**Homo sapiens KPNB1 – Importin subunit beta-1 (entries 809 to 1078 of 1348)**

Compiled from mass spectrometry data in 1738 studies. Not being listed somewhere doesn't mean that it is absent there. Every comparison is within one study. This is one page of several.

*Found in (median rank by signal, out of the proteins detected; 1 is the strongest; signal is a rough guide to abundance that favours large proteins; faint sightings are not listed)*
  epithelium overlying fibroblastic foci  rank 540 of 2500 (1 study)
  placenta  rank 430 of 1600 (3 studies, 180 to 540)
  menstrual blood-derived mesenchymal stem cells  rank 380 of 1300 (1 study)
  small airway  rank 560 of 2600 (1 study)
  metastatic pancreatic ductal adenocarcinoma tumor  rank 920 of 7000 (1 study)
  thoracic aorta  rank 910 of 6800 (1 study)
  cortical plate  rank 560 of 2600 (1 study)
  SCC-25 cells  rank 640 of 3300 (1 study)
  temporal lobe  rank 680 of 3800 (1 study)
  kidney cortex  rank 760 of 4600 (2 studies, 750 to 770)
  sural nerve  rank 340 of 920 (1 study)
  white matter  rank 500 of 2000 (6 studies, 230 to 630)
  ovary  rank 680 of 3600 (2 studies, 420 to 940)
  iPSC-derived midbrain dopaminergic neurons  rank 930 of 6800 (2 studies, 930 to 940)
  rectal cancer  rank 720 of 4000 (1 study)
  terminal ileum  rank 450 of 1500 (1 study)
  spleen  rank 660 of 3200 (1 study)
  dorsolateral prefrontal cortex  rank 620 of 2800 (1 study)
  sonicate fluid  rank 500 of 1900 (2 studies, 480 to 520)
  bronchoalveolar lavage fluid  rank 500 of 1800 (3 studies, 290 to 580)
  cardiac microtissue  rank 680 of 3300 (1 study)
  exocrine pancreas  rank 900 of 5800 (2 studies, 780 to 1000)
  trigeminal ganglion  rank 570 of 2300 (1 study)
  K029A cells  rank 970 of 6600 (1 study)
  appendix  rank 540 of 2000 (1 study)
  meninges  rank 640 of 2800 (2 studies, 460 to 810)
  cartilage  rank 300 of 620 (1 study)
  pancreatic tumor stroma  rank 530 of 1900 (1 study)
  sputum  rank 460 of 1400 (4 studies, 230 to 500)
  embryo  rank 420 of 1200 (1 study)
  adrenal gland  rank 970 of 6300 (3 studies, 710 to 1100)
  thrombus  rank 510 of 1800 (2 studies, 230 to 790)
  umbilical artery  rank 270 of 500 (1 study)
  gingiva  rank 470 of 1400 (1 study)
  oral squamous cell carcinoma  rank 830 of 4600 (1 study)
  liver  rank 850 of 4700 (21 studies, middle half 540 to 1000)
  glomerulus  rank 530 of 1800 (5 studies, 300 to 880)
  prostate  rank 630 of 2500 (3 studies, 460 to 1400)
  amnion  rank 580 of 2100 (1 study)
  prostate tumor orthograft (Homo sapiens with Mus musculus)  rank 690 of 3000 (1 study)
  kidney  rank 720 of 3200 (7 studies, 430 to 2900)
  melanoma tumor  rank 670 of 2700 (1 study)
  tumor interstitial fluid  rank 480 of 1400 (2 studies, 270 to 700)
  small intestine epithelium  rank 390 of 890 (1 study)
  middle temporal gyrus  rank 750 of 3200 (1 study)
  myocardium  rank 700 of 2800 (1 study)
  tear fluid  rank 690 of 2700 (6 studies, 250 to 2100)
  choroid plexus organoids  rank 1100 of 6300 (1 study)
  skeletal muscle  rank 620 of 2100 (16 studies, middle half 470 to 750)
  hepatocytes  rank 810 of 3500 (7 studies, 650 to 1100)
  aortic smooth muscle cells  rank 990 of 5300 (1 study)
  decidua  rank 600 of 1900 (1 study)
  fibroblastic foci  rank 620 of 2000 (2 studies, 600 to 640)
  alveoli  rank 530 of 1400 (1 study)
  gingival epithelial cells  rank 480 of 1100 (1 study)
  white blood cells  rank 650 of 2100 (2 studies, 190 to 1100)
  sensorimotor cortex  rank 810 of 3200 (1 study)
  skull  rank 920 of 4200 (2 studies, 860 to 990)
  skeletal muscle fibers  rank 670 of 2200 (7 studies, 540 to 960)
  wound fluid  rank 400 of 750 (1 study)
  anus  rank 740 of 2600 (1 study)
  olfactory mucosa  rank 840 of 3300 (1 study)
  left atrial appendage  rank 690 of 2200 (1 study)
  muscle-tendon tissue  rank 820 of 3000 (1 study)
  aortic valve  rank 930 of 3800 (1 study)
  heart  rank 790 of 2800 (5 studies, 390 to 1100)
  temporal artery  rank 970 of 4200 (1 study)
  intermediate monocytes  rank 960 of 4100 (1 study)
  gastric tumor stroma  rank 600 of 1500 (1 study)
  infected red blood cells (Plasmodium falciparum with Homo sapiens)  rank 660 of 1900 (1 study)
  arterial media  rank 400 of 670 (1 study)
  primary hepatocytes  rank 1100 of 4900 (3 studies, 980 to 1200)
  occipital cortex  rank 950 of 3800 (1 study)
  uterosacral ligament  rank 460 of 870 (1 study)
  nasal secretions  rank 580 of 1400 (1 study)
  intestine  rank 760 of 2400 (2 studies, 260 to 1300)
  occipital artery  rank 1000 of 4200 (1 study)
  breast lobules  rank 470 of 900 (1 study)
  right atrial appendage  rank 1000 of 3900 (1 study)
  lymph node  rank 730 of 2000 (1 study)
  mature scar  rank 620 of 1400 (1 study)
  HepaRG cells  rank 770 of 2200 (3 studies, 430 to 920)
  drain fluid  rank 640 of 1500 (1 study)
  prefrontal cortex  rank 670 of 1600 (3 studies, 550 to 820)
  femoral artery  rank 1000 of 3600 (1 study)
  lung alveoli  rank 690 of 1700 (1 study)
  liver spheroids  rank 1000 of 3600 (2 studies, 900 to 1100)
  duodenum  rank 670 of 1500 (1 study)
  bile  rank 810 of 2000 (2 studies, 710 to 920)
  hepatocyte spheroids  rank 1000 of 3200 (3 studies, 870 to 1100)
  semen  rank 490 of 720 (1 study)
  type 2 skeletal muscle fibers  rank 830 of 1900 (1 study)
  saliva  rank 530 of 770 (1 study)
  surgical drain fluid  rank 800 of 1700 (1 study)
  follicular fluid  rank 610 of 980 (1 study)
  thyroid  rank 860 of 1900 (3 studies, 620 to 970)
  epiretinal membrane  rank 710 of 1200 (1 study)
  ileal surface epithelium  rank 680 of 1100 (1 study)
  stratum corneum  rank 1300 of 3500 (1 study)
  lymph node perfusate  rank 860 of 1500 (1 study)
  type 1 skeletal muscle fibers  rank 1000 of 1900 (1 study)
  motor cortex  rank 1300 of 3000 (1 study)
  urine  rank 1200 of 2300 (2 studies, 760 to 1600)
  seminal vesicle  rank 1100 of 1800 (1 study)
  lung airway cells  rank 1000 of 1500 (1 study)

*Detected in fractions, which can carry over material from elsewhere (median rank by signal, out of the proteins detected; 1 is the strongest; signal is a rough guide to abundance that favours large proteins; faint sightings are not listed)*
  SHEP21N cells, membranes  rank 20 of 3200 (1 study)
  HEK293 cells, soluble fraction  rank 41 of 4300 (1 study)
  K562 cells, lysosomal insoluble fraction  rank 41 of 3600 (1 study)
  naive pluripotent stem cells, chromatin  rank 60 of 5600 (1 study)
  MDA-MB-231 cells, sheddome supernatant  rank 41 of 2100 (1 study)
  HEK293 cells, cytosol  rank 43 of 2200 (2 studies, 42 to 44)
  HEK293T cells, gel filtration complex fractions  rank 38 of 1500 (1 study)
  IMR-90 cells, insoluble fraction  rank 85 of 7300 (1 study)
  HEK293T cells, FUS droplets  rank 52 of 2400 (1 study)
  K562 cells, NP-40-soluble fraction  rank 79 of 5400 (1 study)
  HIPEC cells, extracellular vesicles (Homo sapiens with Human betaherpesvirus 5)  rank 54 of 2300 (1 study)
  HIPEC cells, extracellular vesicles  rank 55 of 2200 (1 study)
  MIA PaCa-2 cells, membranes  rank 59 of 2300 (1 study)
  DiFi cells, extracellular nanoparticles  rank 45 of 1300 (1 study)
  HEK293 cells, culture medium  rank 55 of 1900 (2 studies, 29 to 81)
  pancreatic cancer cell lines, nucleus  rank 68 of 2800 (1 study)
  MEG-01 cells, secretome  rank 63 of 2300 (1 study)
  fetal cortex cerebroids, insoluble extracellular matrix fraction  rank 67 of 2500 (1 study)
  LAPC-4 cells, extracellular vesicles  rank 100 of 5600 (1 study)
  PNT2 cells, membranes  rank 81 of 3000 (1 study)
  LNCaP cells, extracellular vesicles  rank 95 of 3800 (1 study)
  HEK293F cells, cytoplasm  rank 120 of 5700 (1 study)
  iPSC-derived cortical neurons, insoluble fraction  rank 91 of 3200 (1 study)
  HCT116 cells, cytoplasm  rank 88 of 3000 (2 studies, 45 to 130)
  NCI-H358 cells in decellularized lung scaffold, extracellular matrix extract (Homo sapiens with Rattus norvegicus)  rank 92 of 3000 (1 study)
  Huh7 cells, cytoplasm  rank 130 of 5700 (1 study)
  MT-2 cells, culture medium (Homo sapiens with human T-lymphotropic virus 1)  rank 51 of 830 (1 study)
  PC-3 cells, membranes  rank 120 of 4600 (1 study)
  Expi293F cells, extracellular vesicles  rank 99 of 2900 (1 study)
  HEK293T cells, culture medium  rank 76 of 1600 (1 study)
  C-33 A cells, cytoplasm  rank 95 of 2300 (1 study)
  Caco-2 cells, membranes  rank 100 of 2600 (1 study)
  lung cancer cell lines, culture medium  rank 130 of 4100 (1 study)
  MDA-MB-231 cells, mitochondria  rank 95 of 2100 (1 study)
  MIA PaCa-2 cells, soluble fraction  rank 94 of 2000 (1 study)
  MDA-MB-231 cells, nucleus  rank 140 of 4600 (1 study)
  pancreatic cancer cell lines, cell surface  rank 130 of 3600 (1 study)
  glioblastoma cells, culture medium  rank 100 of 2300 (2 studies, 68 to 140)
  pancreatic cancer cell lines, culture medium  rank 120 of 2900 (2 studies)
  IMR-90 cells, soluble fraction  rank 190 of 7100 (1 study)
  glioblastoma cells, mitochondria-associated membranes  rank 200 of 7500 (1 study)
  H3255 cells, culture medium  rank 68 of 840 (1 study)
  Caco-2 cells, extracellular vesicles  rank 97 of 1700 (1 study)
  BEAS-2B cells, nucleus  rank 150 of 3600 (1 study)
  HEK293F cells, nucleus  rank 180 of 5100 (1 study)
  fibroblasts, cytosol  rank 200 of 6100 (1 study)
  HPDE cells, culture medium  rank 120 of 2000 (1 study)
  HEK293 cells, chromatin  rank 180 of 4500 (1 study)
  MDA-MB-231 cells, cytosol  rank 180 of 4200 (1 study)
  KE-37 cells, centrosomes  rank 150 of 3000 (1 study)
  RPE1 cells, chromatin  rank 190 of 4600 (1 study)
  786-O cells, extracellular vesicles  rank 73 of 690 (1 study)
  colorectal cancer cell lines, culture medium  rank 180 of 4100 (1 study)
  HCT116 cells, nucleus  rank 160 of 3100 (4 studies, 53 to 460)
  HEK293F cells, cytosol  rank 150 of 2900 (1 study)
  fibroblasts, cytosol (Homo sapiens with Murine respirovirus)  rank 220 of 5900 (1 study)
  keratinocytes, integrin adhesion complexes  rank 110 of 1500 (1 study)
  IGR37 cells, insoluble secretome fraction  rank 58 of 420 (1 study)
  MIA PaCa-2 cells, culture medium  rank 150 of 2600 (2 studies, 140 to 150)
  MHCC97L cells, extracellular vesicles  rank 110 of 1500 (1 study)
  virions (Human betaherpesvirus 5 with Homo sapiens)  rank 140 of 2300 (2 studies, 110 to 160)
  PANC-1 cells, culture medium  rank 140 of 2200 (2 studies, 84 to 190)
  lens, urea-insoluble fraction  rank 58 of 400 (1 study)
  HCT116 cells, extracellular vesicles  rank 120 of 1800 (1 study)
  MOLM-14 cells, extracellular vesicles  rank 160 of 2800 (1 study)
  SUIT-2 cells, culture medium  rank 130 of 1900 (1 study)
  T128 cells, cell surface  rank 160 of 2800 (1 study)
  HUVEC, culture medium  rank 160 of 3100 (1 study)
  JEG-3 cells, extracellular vesicles (Homo sapiens with Zika virus)  rank 120 of 1600 (1 study)
  KBM-7 cells, chromatin  rank 170 of 3200 (1 study)
  BEAS-2B cells, cytoplasm  rank 190 of 3800 (1 study)
  COLO 205 cells, extracellular vesicles  rank 140 of 2100 (1 study)
  WI-26 fibroblasts, culture medium  rank 140 of 2000 (1 study)
  MHCCLM3 cells, extracellular vesicles  rank 120 of 1500 (1 study)
  P493-6 cells, membranes  rank 160 of 2700 (1 study)
  kidney organoids, cellular fraction  rank 200 of 4100 (1 study)
  T47D cells, mitochondria  rank 140 of 2100 (1 study)
  Jurkat cells, extracellular vesicles  rank 170 of 3100 (2 studies, 72 to 280)
  Huh7 cells, culture medium  rank 120 of 1400 (1 study)
  HNSCC cell lines, culture medium  rank 170 of 3000 (1 study)
  brain microvascular endothelial cells, culture medium  rank 130 of 1700 (1 study)
  cancer-associated fibroblasts, culture medium  rank 200 of 4100 (1 study)
  MDA-MB-468 cells, culture medium  rank 160 of 2400 (1 study)
  foreskin fibroblasts, cytoplasm  rank 250 of 5900 (1 study)
  trophectoderm stem cells, extracellular vesicles  rank 160 of 2300 (1 study)
  PANC-1 cells, cell surface  rank 120 of 1400 (1 study)
  K562 cells, lysosomes  rank 200 of 3700 (1 study)
  foreskin fibroblasts, nucleus  rank 220 of 4500 (1 study)
  MDA-MB-231 cells, culture medium  rank 170 of 2700 (3 studies, 100 to 180)
  NB-EBC1 cells, plasma membrane  rank 240 of 5000 (1 study)
  primary NK cells, extracellular vesicles  rank 140 of 1700 (1 study)
  vascular smooth muscle cells, extracellular vesicles  rank 210 of 3900 (1 study)
  H522 cells, culture medium  rank 120 of 1300 (1 study)
  LS1034 cells, culture medium  rank 260 of 5700 (1 study)
  cardiac progenitor cells, extracellular vesicles  rank 110 of 1100 (1 study)
  RKO cells, culture medium  rank 170 of 2200 (1 study)
  16HBE14o- cells, microvesicles  rank 220 of 3800 (1 study)
  pancreatic stellate cells, culture medium  rank 160 of 2100 (1 study)
  H69AR cells, membranes  rank 100 of 830 (1 study)
  pancreatic cancer cells, culture medium  rank 130 of 1300 (1 study)
  pancreatic cancer stem cells, culture medium  rank 140 of 1400 (1 study)
  brain microvascular endothelial cells, extracellular vesicles (Homo sapiens with Escherichia coli)  rank 130 of 1200 (1 study)
  H1299 cells, nuclear inclusions  rank 220 of 3300 (1 study)
  SH-SY5Y cells, mitochondria  rank 200 of 3000 (1 study)
  endothelial cells, soluble fraction  rank 87 of 530 (1 study)
  SiHa cells, cytoplasm  rank 180 of 2200 (1 study)
  COLO 205 cells, culture medium  rank 180 of 2200 (1 study)
  Ewing sarcoma xenograft tumors, plasma membrane (Homo sapiens with Mus musculus)  rank 170 of 1800 (1 study)
  NGP cells, plasma membrane  rank 290 of 5500 (1 study)
  plasma cells, cell surface  rank 230 of 3500 (1 study)
  HT-29 cells, extracellular vesicles  rank 190 of 2300 (1 study)
  MT-2 cells, extracellular vesicles (Homo sapiens with human T-lymphotropic virus 1)  rank 95 of 570 (1 study)
  HCT116 cells, culture medium  rank 200 of 2400 (2 studies, 130 to 260)
  NCCIT cells, membranes  rank 240 of 3400 (1 study)
  JEG-3 cells, extracellular vesicles  rank 160 of 1600 (1 study)
  U2OS cells, SDS-insoluble fraction  rank 130 of 1000 (1 study)
  fetal cortex cerebroids, cellular CHAPS-soluble fraction  rank 220 of 2700 (1 study)
  IMR-5 cells, plasma membrane  rank 280 of 4500 (1 study)
  rhabdomyosarcoma cells, membranes  rank 280 of 4500 (1 study)
  HCC4006 cells, culture medium  rank 120 of 850 (1 study)
  breast cancer bone metastatic cells, Dact1 condensates  rank 140 of 1100 (1 study)
  U937 cells, culture medium  rank 200 of 2100 (1 study)
  HEK293 cells, Sarkosyl-soluble fraction  rank 260 of 3300 (1 study)
  NCI-H2081 cells, culture medium  rank 170 of 1400 (1 study)
  neutrophils, cytosol  rank 170 of 1500 (1 study)
  HEK293 cells, nucleoplasm  rank 270 of 3700 (2 studies, 220 to 320)
  PANC-1 cells, extracellular vesicles  rank 220 of 2500 (1 study)
  Caco-2 cells, culture medium  rank 200 of 2100 (2 studies, 130 to 280)
  HCT116 cells, membranes  rank 250 of 3100 (2 studies, 200 to 290)
  H1703 cells, culture medium  rank 150 of 1100 (1 study)
  PC-3 cells, extracellular vesicles  rank 140 of 1000 (3 studies)
  cerebral cortex, microvessels  rank 350 of 6100 (1 study)
  AMO-1 cells, cell surface  rank 230 of 2600 (3 studies, 200 to 360)
  iPSC-derived astrocytes, extracellular vesicles  rank 280 of 3600 (1 study)
  LoVo cells, culture medium  rank 210 of 2100 (1 study)
  HEK293T cells, microsomes  rank 370 of 6400 (1 study)
  MIA PaCa-2 cells, cell surface  rank 170 of 1300 (1 study)
  HT-29 cells, culture medium  rank 220 of 2200 (1 study)
  U2OS cells, microtubule-enriched residue  rank 250 of 2800 (1 study)
  MHCC97L cells, culture medium  rank 160 of 1100 (1 study)
  induced pluripotent stem cells, culture medium  rank 190 of 1600 (1 study)
  LoVo cells, extracellular vesicles  rank 210 of 2000 (1 study)
  iPSC-derived astrocytes, extracellular vesicles (Homo sapiens with JC polyomavirus)  rank 290 of 3600 (1 study)
  BLaER1 cells, chromatin  rank 330 of 4800 (1 study)
  Huh7 cells, nucleus  rank 320 of 4200 (1 study)
  pancreatic ductal adenocarcinoma cells, secretome  rank 270 of 3100 (1 study)
  prostate cancer cells, culture medium  rank 290 of 3600 (2 studies, 240 to 350)
  frontal cortex, sarkosyl-insoluble fraction  rank 130 of 720 (1 study)
  apoptotic bodies, extracellular vesicles  rank 230 of 2200 (1 study)
  SU-DHL-5 cells, chromatin  rank 290 of 3400 (1 study)
  SW480 cells, extracellular vesicles  rank 200 of 1600 (2 studies, 120 to 280)
  HPDE H6c7 cells, culture medium  rank 110 of 510 (1 study)
  HAP1 cells, nucleus  rank 250 of 2400 (1 study)
  HCC4011 cells, culture medium  rank 150 of 850 (1 study)
  engineered vascular tissue, soluble extract  rank 460 of 8100 (1 study)
  HEK293T cells, extracellular vesicles  rank 250 of 2300 (4 studies, 130 to 260)
  HS-5 cells, culture medium  rank 220 of 1900 (1 study)
  BEL-1 cells, cell surface  rank 250 of 2300 (1 study)
  THP-1 cells, culture medium  rank 230 of 2000 (1 study)
  brain microvascular endothelial cells, extracellular vesicles  rank 210 of 1500 (3 studies, 130 to 210)
  MCF7 cells, cytosol  rank 150 of 810 (1 study)
  trophectoderm stem cells, nanovesicles  rank 240 of 2100 (1 study)
  KG-1a cells, SMA-resistant membranes  rank 270 of 2700 (1 study)
  H1975 cells, culture medium  rank 160 of 920 (2 studies, 130 to 190)
  HFFF-TERT fibroblasts, cell surface  rank 230 of 1900 (2 studies, 210 to 250)